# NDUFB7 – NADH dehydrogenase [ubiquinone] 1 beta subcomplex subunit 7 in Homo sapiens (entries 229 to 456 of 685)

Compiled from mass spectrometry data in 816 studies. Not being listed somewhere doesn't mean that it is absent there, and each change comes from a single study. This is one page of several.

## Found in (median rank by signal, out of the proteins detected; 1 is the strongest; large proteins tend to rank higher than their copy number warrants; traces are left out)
- myotubes  no. 2000 of 3700 (2 studies, 1600 to 2500)
- mesangial cells  no. 2800 of 6800 (1 study)
- OCI-AML5 cells  no. 2600 of 5900 (1 study)
- HCT116 cells  no. 2700 of 6500 (16 studies, middle half 2000 to 3000)
- H1299 cells  no. 2900 of 7500 (2 studies, 2500 to 3300)
- CD4+CCR6+ T cells  no. 2400 of 5000 (1 study)
- BeWo b30 cells  no. 2100 of 4000 (1 study)
- fibroblasts (Homo sapiens with Human betaherpesvirus 5)  no. 2800 of 6900 (1 study)
- THP-1 cells (Homo sapiens with Semliki Forest virus)  no. 2400 of 4900 (1 study)
- astrocytes (Homo sapiens with Severe acute respiratory syndrome coronavirus 2)  no. 2500 of 5600 (1 study)
- bronchoalveolar lavage fluid  no. 2300 of 4600 (1 study)
- trophectoderm stem cells  no. 1800 of 3000 (1 study)
- SCC-25 cells  no. 1900 of 3300 (1 study)
- frontal lobe  no. 1800 of 3000 (1 study)
- placental villi (Homo sapiens with Zika virus)  no. 1900 of 3200 (1 study)
- HFF-1 cells  no. 2200 of 4000 (3 studies, 2000 to 3400)
- SK-N-BE(2)-C cells  no. 2300 of 4700 (1 study)
- Huh7 xenograft tumor (Homo sapiens with Mus musculus)  no. 2300 of 4400 (1 study)
- QH cells  no. 2000 of 3500 (1 study)
- 143B cells  no. 2300 of 4500 (1 study)
- SK-OV-3 cells  no. 2300 of 4400 (2 studies, 1200 to 3400)
- monocyte-derived macrophages  no. 2600 of 5700 (4 studies, 1600 to 3300)
- Panc-1 cells  no. 2800 of 6600 (5 studies, 2500 to 3800)
- skin fibroblasts  no. 2900 of 7300 (2 studies, 2000 to 3900)
- SK-HEP-1 cells  no. 2100 of 3600 (1 study)
- liver spheroids  no. 2100 of 3600 (2 studies, 810 to 3400)
- SaOS-2 cells  no. 2900 of 7000 (1 study)
- RPMI 8226 cells  no. 2400 of 4900 (1 study)
- tonsil  no. 2400 of 5000 (1 study)
- induced hepatocytes  no. 2700 of 5900 (1 study)
- acute myeloid leukemia cells  no. 2300 of 4300 (1 study)
- fibroblasts  no. 2900 of 7000 (4 studies, 1200 to 4500)
- HUVEC  no. 3000 of 7300 (4 studies, 1600 to 3100)
- hESC-derived organoids  no. 3000 of 7200 (1 study)
- THP-1 macrophages  no. 2600 of 5500 (6 studies, 2000 to 2900)
- A549-ACE2 cells (Homo sapiens with Severe acute respiratory syndrome-related coronavirus)  no. 2600 of 5700 (1 study)
- A549-ACE2 cells  no. 2700 of 5700 (3 studies, 2200 to 3300)
- pancreatic stellate cells  no. 2300 of 4200 (1 study)
- hepatocyte spheroids  no. 2100 of 3700 (1 study)
- pancreatic duct-like organoids  no. 2500 of 5200 (2 studies, 1600 to 3400)
- KG-1a cells  no. 2700 of 6000 (1 study)
- HEK293 cells  no. 3000 of 7000 (30 studies, middle half 2300 to 3400)
- blood platelets  no. 2100 of 3700 (2 studies, 1500 to 2800)
- blood outgrowth endothelial cells  no. 3200 of 8300 (1 study)
- dermal microvascular endothelial cells  no. 2900 of 6500 (1 study)
- OV81.2 cells  no. 3000 of 7200 (1 study)
- NCI-H1975 cells  no. 3200 of 7900 (1 study)
- astrocytes  no. 2500 of 4800 (2 studies, 2200 to 2800)
- mammary xenograft tumor (Homo sapiens with Mus musculus)  no. 3200 of 8100 (1 study)
- brain organoids (Homo sapiens with Oropouche virus)  no. 2600 of 5200 (1 study)
- iPSC-derived endothelial cells  no. 2900 of 6700 (1 study)
- HPNE cells  no. 2500 of 4900 (1 study)
- medulla oblongata  no. 1900 of 2900 (1 study)
- oral squamous cell carcinoma  no. 2400 of 4600 (1 study)
- SUM159PT cells  no. 2900 of 6400 (3 studies, 2700 to 4700)
- coronary artery endothelial cells  no. 2500 of 4800 (2 studies, 2000 to 3000)
- naive T cells  no. 2700 of 5400 (1 study)
- A431 cells  no. 3200 of 7900 (3 studies, 3000 to 3800)
- NB4 cells  no. 2500 of 4900 (2 studies, 2500 to 2600)
- urinary bladder  no. 2500 of 4600 (1 study)
- HMy2.C1R cells  no. 3200 of 7700 (1 study)
- head and neck squamous cell carcinoma tumor  no. 3500 of 9200 (1 study)
- induced pluripotent stem cells  no. 3200 of 7800 (11 studies, middle half 2700 to 4200)
- RERF-LC-KJ cells  no. 2100 of 3300 (1 study)
- glioblastoma cells  no. 2200 of 3600 (3 studies, 1100 to 4300)
- MOLT-4 cells  no. 2700 of 5600 (2 studies, 2400 to 3100)
- Ewing sarcoma xenograft tumors (Homo sapiens with Mus musculus)  no. 2700 of 5600 (1 study)
- N/TERT-1 keratinocytes  no. 3000 of 6900 (1 study)
- LS1034 cells  no. 3300 of 7900 (1 study)
- granulosa cells  no. 2500 of 4600 (2 studies, 2100 to 2900)
- glioma stem cells  no. 3400 of 8500 (2 studies, 2500 to 4300)
- podocytes  no. 2000 of 2900 (1 study)
- 1BR3-hTERT cells  no. 3200 of 7400 (1 study)
- HEK293T cells  no. 2800 of 5800 (23 studies, middle half 2200 to 4100)
- KM12L4a cells  no. 2800 of 5600 (1 study)
- memory T cells  no. 2800 of 5500 (1 study)
- cardiac microtissue  no. 2100 of 3300 (1 study)
- kidney organoids  no. 2300 of 3800 (2 studies, 2000 to 2600)
- VL-17A cells  no. 2900 of 6100 (1 study)
- mesenchymal stem cells  no. 3000 of 6300 (3 studies, 1200 to 3000)
- ovarian tumor  no. 3200 of 7300 (3 studies, 2500 to 4400)
- MEG-01 cells  no. 3200 of 7300 (2 studies, 2900 to 3500)
- U251 cells  no. 2500 of 4500 (2 studies, 2000 to 3000)
- hTERT RPE-1 cells  no. 3300 of 7800 (2 studies, 2600 to 4000)
- breast  no. 2900 of 5900 (3 studies, 1700 to 3100)
- pelvis  no. 2800 of 5400 (1 study)
- C3A cells  no. 2200 of 3400 (1 study)
- cerebral organoids  no. 3000 of 6500 (4 studies, 2700 to 4400)
- retinal pigment epithelium  no. 3200 of 7100 (1 study)
- PEO1 cells  no. 3000 of 6300 (1 study)
- T24 cells  no. 2900 of 5700 (1 study)
- liver metastasis  no. 3200 of 7000 (1 study)
- coronary artery smooth muscle cells  no. 2400 of 3800 (1 study)
- tumor  no. 3000 of 6200 (1 study)
- bone marrow mesenchymal stromal cells  no. 2900 of 5800 (1 study)
- brainstem  no. 2400 of 4000 (1 study)
- intracellular in epithelial cells (Pseudomonas aeruginosa with Homo sapiens)  no. 2500 of 4200 (1 study)
- monocytes  no. 2300 of 3400 (2 studies, 2000 to 2500)
- A375 cells  no. 3000 of 6100 (9 studies, middle half 2300 to 3400)
- cortical organoids  no. 2700 of 4900 (3 studies, 2300 to 3200)
- HAP1 cells  no. 3200 of 7100 (5 studies, 2100 to 3700)
- SKM-1 cells  no. 3000 of 6000 (1 study)
- blood  no. 2300 of 3400 (1 study)
- gingival fibroblasts (Homo sapiens with Human alphaherpesvirus 1)  no. 2800 of 5200 (1 study)
- HFFF-TERT fibroblasts (Homo sapiens with Human betaherpesvirus 5)  no. 3200 of 7000 (2 studies, 2800 to 3700)
- A375R cells  no. 2900 of 5600 (1 study)
- pluripotent stem cells  no. 2900 of 5600 (1 study)
- trophectoderm-like cells  no. 3600 of 8600 (1 study)
- prostate cancer cells  no. 3300 of 7100 (3 studies, 770 to 3800)
- Ramos cells  no. 3200 of 6600 (1 study)
- C-28/I2 cells  no. 2400 of 3800 (1 study)
- 293T cells  no. 3400 of 7600 (1 study)
- OCI-Ly1 cells  no. 3500 of 7900 (1 study)
- bone marrow stromal stem cells  no. 2400 of 3700 (1 study)
- Huh7 cells (Homo sapiens with Severe acute respiratory syndrome coronavirus 2)  no. 3400 of 7600 (1 study)
- QBI-293 cells  no. 3300 of 7000 (1 study)
- 22Rv1 cells  no. 2600 of 4300 (2 studies, 2300 to 2900)
- MIA PaCa-2 cells  no. 3300 of 6800 (5 studies, 2600 to 4400)
- A549 cells (Homo sapiens with Simian adenovirus Y25 with Severe acute respiratory syndrome coronavirus 2)  no. 3200 of 6400 (1 study)
- transplanted colon organoids  no. 2700 of 4700 (1 study)
- melanoma  no. 3100 of 6100 (2 studies, 1800 to 4400)
- pancreatic tumor  no. 3600 of 8200 (2 studies, 3000 to 4100)
- T2 cells  no. 2700 of 4700 (1 study)
- 293T cells (Homo sapiens with Severe acute respiratory syndrome coronavirus 2)  no. 3500 of 7600 (1 study)
- premotor cortex  no. 2400 of 3700 (1 study)
- naive pluripotent stem cells  no. 2600 of 4300 (1 study)
- teratoma  no. 2300 of 3400 (1 study)
- intestinal epithelial cell monolayers  no. 3000 of 5500 (1 study)
- urothelial tumor cells  no. 2400 of 3700 (1 study)
- iPSC-derived neural cells  no. 3600 of 8300 (1 study)
- 1321N1 cells  no. 4200 of 11000 (1 study)
- Caco-2 cells (Homo sapiens with Severe acute respiratory syndrome coronavirus 2)  no. 3500 of 7400 (1 study)
- BLM cells  no. 3500 of 7700 (1 study)
- SNU-C5 cells (Homo sapiens with Escherichia coli)  no. 3900 of 9100 (1 study)
- synovial fibroblasts  no. 3100 of 6000 (1 study)
- HEK293 Flp-In cells  no. 3700 of 8400 (1 study)
- stem cell-derived cardiomyocyte aggregates  no. 2500 of 4000 (1 study)
- iPSC-derived astrocytes  no. 3300 of 6800 (3 studies, 3200 to 4700)
- DKFZ-BT66 cells  no. 3100 of 5700 (1 study)
- ileum  no. 2400 of 3500 (1 study)
- OECM-1 cells  no. 3300 of 6700 (1 study)
- D283 Med cells  no. 4000 of 9600 (1 study)
- PL-21 cells  no. 3100 of 5700 (1 study)
- Huh7 cells  no. 3500 of 7500 (8 studies, middle half 2400 to 3700)
- skeletal muscle myotubes  no. 2400 of 3600 (1 study)
- cancer cell lines  no. 3400 of 6900 (2 studies, 3300 to 3500)
- LM3 cells  no. 3000 of 5300 (1 study)
- RPTEC/TERT1 cells  no. 2600 of 4000 (1 study)
- AsPC-1 cells  no. 3400 of 6700 (1 study)
- SNU-C5 cells  no. 3700 of 8000 (1 study)
- UT-7 cells  no. 3200 of 5900 (1 study)
- HFFF-TERT fibroblasts (Homo sapiens with human cytomegalovirus)  no. 3100 of 5800 (1 study)
- SH-SY5Y cells  no. 3600 of 7500 (11 studies, middle half 2400 to 4800)
- AML blasts  no. 3200 of 5800 (2 studies, 2300 to 4000)
- Jurkat cells  no. 3400 of 6800 (9 studies, middle half 2200 to 4200)
- cholangiocytes  no. 3600 of 7500 (1 study)
- SK-BR-3 cells  no. 2800 of 4500 (2 studies, 1700 to 3900)
- MelJuSo cells  no. 3000 of 5000 (2 studies, 2300 to 3600)
- RPE1 cells  no. 2800 of 4600 (3 studies, 1900 to 3800)
- exocrine pancreas  no. 3200 of 5800 (2 studies, 2500 to 3900)
- RKO cells  no. 3400 of 6600 (4 studies, 3200 to 3800)
- iPSC-derived midbrain progenitor cells  no. 3400 of 6700 (1 study)
- NBL-S cells  no. 2600 of 3900 (1 study)
- T cells  no. 3000 of 5100 (3 studies, 1600 to 3500)
- bronchial epithelial cells (Homo sapiens with Severe acute respiratory syndrome coronavirus 2)  no. 3100 of 5400 (1 study)
- OVCAR-3 cells  no. 3900 of 8700 (2 studies, 2200 to 5700)
- KM12 cells  no. 3500 of 6700 (1 study)
- Calu-3 cells (Homo sapiens with Severe acute respiratory syndrome coronavirus 2)  no. 3700 of 7400 (3 studies, 3100 to 4400)
- MOLM-13 cells  no. 3700 of 7600 (2 studies, 2000 to 5400)
- WM239A cells  no. 3600 of 7200 (1 study)
- Caco-2 cells  no. 3300 of 5900 (2 studies, 3100 to 3500)
- vertebra  no. 3200 of 5700 (1 study)
- HFFF-TERT fibroblasts  no. 3200 of 5700 (1 study)
- MDA-MB-231 cells  no. 3200 of 5700 (15 studies, middle half 2400 to 4000)
- AGS cells  no. 3500 of 6500 (2 studies, 3200 to 3800)
- blood neutrophils  no. 2700 of 3900 (2 studies, 1900 to 3500)
- ML-2 cells  no. 3300 of 5800 (1 study)
- foreskin fibroblasts  no. 3100 of 5100 (2 studies, 1900 to 4300)
- WaGa cells (Homo sapiens with Merkel cell polyomavirus)  no. 2700 of 4000 (1 study)
- skin-derived mast cells  no. 2800 of 4100 (1 study)
- peripheral blood mononuclear cells  no. 3200 of 5500 (2 studies, 2800 to 3700)
- skin tumor  no. 3500 of 6500 (1 study)
- K562 cells  no. 3600 of 7000 (11 studies, middle half 3100 to 3900)
- HPAF-II cells  no. 3100 of 4900 (1 study)
- ME-1 cells  no. 3300 of 5800 (1 study)
- RS4;11 cells  no. 3400 of 5800 (1 study)
- brain microvascular endothelial cells  no. 2800 of 4100 (3 studies, 2800 to 3500)
- iPSC-derived myoblasts  no. 3300 of 5700 (1 study)
- SK-MEL-147 cells  no. 4000 of 8000 (1 study)
- Mono-Mac-6 cells  no. 3400 of 6000 (1 study)
- DKFZ-BT40 cells  no. 3300 of 5600 (1 study)
- HFFF-TERT fibroblasts (Homo sapiens with Vaccinia virus)  no. 3400 of 5800 (1 study)
- embryonic stem cells  no. 4000 of 8100 (4 studies, 1600 to 5400)
- MRC-5 cells  no. 3400 of 5900 (1 study)
- Hep3B2.1-7 cells  no. 3600 of 6600 (1 study)
- MRC-5 cells (Homo sapiens with Simian adenovirus Y25 with Severe acute respiratory syndrome coronavirus 2)  no. 3500 of 5900 (1 study)
- GAMG cells  no. 3800 of 7000 (2 studies, 3000 to 4500)
- osteoblasts  no. 3800 of 7100 (1 study)
- ARPE-19 cells  no. 3700 of 6600 (2 studies, 2100 to 5200)
- Ishikawa cells  no. 3300 of 5400 (2 studies, 2700 to 3900)
- pancreatic stroma  no. 3300 of 5300 (1 study)
- NALM-6 cells  no. 4100 of 8100 (1 study)
- colon cancer cells  no. 3600 of 6100 (1 study)
- T47D cells  no. 3500 of 5900 (1 study)
- MM6 cells  no. 3600 of 5900 (1 study)
- U2OS cells  no. 3800 of 6700 (10 studies, middle half 2500 to 4800)
- HaCaT cells  no. 3900 of 7100 (4 studies, 670 to 4500)
- iPSC-derived cardiac cells  no. 3800 of 6800 (1 study)
- A549-hACE2 cells  no. 3800 of 6700 (1 study)
- A-498 cells  no. 4000 of 7400 (1 study)
- bronchial epithelial cells  no. 3500 of 5500 (1 study)
- A2780 cells  no. 4100 of 7600 (2 studies, 3100 to 5100)
- HPAC cells  no. 3700 of 6100 (1 study)
- cultured breast cell line  no. 3900 of 6900 (1 study)
- neural progenitor cells  no. 4000 of 7300 (3 studies, 1000 to 5100)
- HFFF2 cells (Homo sapiens with Human betaherpesvirus 5)  no. 3900 of 6800 (1 study)
- Flp-In T-REx 293 cells  no. 4300 of 8300 (1 study)
- ovarian clear cell carcinoma cells  no. 3700 of 6100 (1 study)
- Hs 578T cells  no. 3600 of 5800 (1 study)
- IMR-90 cells  no. 4100 of 7500 (1 study)
- EA.hy926 cells  no. 4200 of 7900 (2 studies, 4100 to 4400)
- luminal progenitor cells  no. 3600 of 5800 (1 study)
- DLD-1 cells  no. 4500 of 8900 (3 studies, 3200 to 5800)
- LNCaP AI cells  no. 3900 of 6700 (1 study)
- GSC456 glioblastoma stem cells  no. 4000 of 7000 (1 study)
- organotypic epidermis  no. 3900 of 6700 (1 study)
- A549-hACE2 cells (Homo sapiens with Severe acute respiratory syndrome coronavirus 2)  no. 4000 of 6700 (1 study)
- UM-UC-3 cells  no. 3500 of 5200 (1 study)